Effect of T cell-specific HDAC1 deletion on mouse pathogenic Th2 cells

Naive CD4+ T cells from wild-type mice and from mice lacking histone deacetylase 1 (HDAC1) in T cells were activated and polarised for about three days under pathogenic Th2 conditions. These were IL-4 and IL-2 with IFN-γ and TGF-β blockade, plus thymic stromal lymphopoietin (TSLP) and an agonistic antibody to the TNF-receptor family member GITR. HDAC1 is a class I histone deacetylase at the core of the NuRD and Sin3 co-repressor complexes.

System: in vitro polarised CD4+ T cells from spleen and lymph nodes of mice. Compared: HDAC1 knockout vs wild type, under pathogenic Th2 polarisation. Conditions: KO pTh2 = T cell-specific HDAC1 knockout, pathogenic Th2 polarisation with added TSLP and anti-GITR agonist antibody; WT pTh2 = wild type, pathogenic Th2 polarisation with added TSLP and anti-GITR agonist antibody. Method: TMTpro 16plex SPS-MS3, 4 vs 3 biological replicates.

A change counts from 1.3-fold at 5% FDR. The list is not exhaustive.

Of 7247 proteins tested, 25 were higher and 17 lower in “KO pTh2” than in “WT pTh2”.

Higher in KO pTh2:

| symbol | name | factor | consistent replicates | q |
| --- | --- | --- | --- | --- |
| Vdr | Vitamin D3 receptor | 4.4x | 4/4 | 0.03 |
| Arhgef40 | Rho guanine nucleotide exchange factor 40 | 2.9x | 4/4 | 0.03 |
| Vat1 | Synaptic vesicle membrane protein VAT-1 homolog | 2.7x | 4/4 | 0.0002 |
| Crabp2 | Cellular retinoic acid-binding protein 2 | 2.4x | 4/4 | 0.004 |
| Ckb | Creatine kinase B-type | 2.3x | 4/4 | 0.01 |
| Lgals7 | Galectin-7 | 2.2x | 4/4 | 0.03 |
| Homer3 | Homer protein homolog 3 | 2.1x | 4/4 | 0.01 |
| Dusp3 | Dual specificity protein phosphatase 3 | 2x | 4/4 | 0.02 |
| Irf2 | Interferon regulatory factor 2 | 1.9x | 4/4 | 0.01 |
| Cand2 | Cullin-associated NEDD8-dissociated protein 2 | 1.9x | 4/4 | 0.004 |
| Syngr2 | Synaptogyrin-2 | 1.9x | 4/4 | 0.01 |
| Akr1c13 | Aldo-keto reductase family 1 member C13 | 1.9x | 4/4 | 0.01 |
| Trim16 | Tripartite motif-containing protein 16 | 1.8x | 4/4 | 0.03 |
| Ckap4 | Cytoskeleton-associated protein 4 | 1.7x | 4/4 | 0.004 |
| Ugdh | UDP-glucose 6-dehydrogenase | 1.7x | 4/4 | 0.02 |
| Ptprs | Receptor-type tyrosine-protein phosphatase S | 1.7x | 4/4 | 0.03 |
| Ptgr1 | Prostaglandin reductase 1 | 1.6x | 4/4 | 0.02 |
| Ldhb | L-lactate dehydrogenase B chain | 1.6x | 4/4 | 0.01 |
| Hdac2 | Histone deacetylase 2 | 1.5x | 4/4 | 0.03 |
| Ift22 | Intraflagellar transport protein 22 homolog | 1.5x | 4/4 | 0.05 |
| Lgals1 | Galectin-1 | 1.5x | 4/4 | 0.02 |
| Zyx | Zyxin | 1.5x | 4/4 | 0.02 |
| Aldh2 | Aldehyde dehydrogenase, mitochondrial | 1.5x | 4/4 | 0.02 |
| Inf2 | Inverted formin-2 | 1.4x | 4/4 | 0.03 |
| Inpp5b | Type II inositol 1,4,5-trisphosphate 5-phosphatase | 1.3x | 4/4 | 0.02 |

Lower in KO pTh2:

| gene name | name | factor | consistent replicates | q |
| --- | --- | --- | --- | --- |
| Hdac1 | Histone deacetylase 1 | 4.2x | 4/4 | 5e-06 |
| Cenpv | Centromere protein V | 2.1x | 4/4 | 0.02 |
| Mta2 | Metastasis-associated protein MTA2 | 1.9x | 4/4 | 0.004 |
| Gatad2b | Transcriptional repressor p66-beta | 1.8x | 4/4 | 0.03 |
| Mta1 | Metastasis-associated protein MTA1 | 1.8x | 4/4 | 0.001 |
| Bcl2l11 | Bcl-2-like protein 11 | 1.8x | 4/4 | 0.03 |
| Brms1 | Breast cancer metastasis-suppressor 1 homolog | 1.7x | 4/4 | 0.01 |
| Mbd3 | Methyl-CpG-binding domain protein 3 | 1.7x | 4/4 | 0.01 |
| Prkar2a | cAMP-dependent protein kinase type II-alpha regulatory subunit | 1.7x | 4/4 | 0.03 |
| Suds3 | Sin3 histone deacetylase corepressor complex component SDS3 | 1.6x | 4/4 | 0.01 |
| Bacc1 | BPTF-associated chromatin complex component 1 | 1.6x | 4/4 | 0.03 |
| Sap130 | Histone deacetylase complex subunit SAP130 | 1.5x | 4/4 | 0.04 |
| Sap30 | Histone deacetylase complex subunit SAP30 | 1.5x | 4/4 | 0.04 |
| Sin3a | Paired amphipathic helix protein Sin3a | 1.5x | 4/4 | 0.02 |
| Mideas | Mitotic deacetylase associated SANT domain protein | 1.4x | 4/4 | 0.03 |
| Tbl1xr1 | F-box-like/WD repeat-containing protein TBL1XR1 | 1.4x | 4/4 | 0.03 |
| Txnrd2 | Thioredoxin reductase 2, mitochondrial | 1.3x | 4/4 | 0.04 |

The loss of HDAC1 is accompanied by lower levels of NuRD subunits (MTA1, MTA2, GATAD2B, MBD3) and of Sin3 complex members (SIN3A, SAP30, SAP130, SUDS3). This fits destabilisation of complexes that lack their deacetylase. The close paralogue HDAC2 is modestly higher, a possible compensation. Several proteins atypical of T cells, such as CRABP2, galectin-7 and creatine kinase B, are raised, consistent with derepressed genes.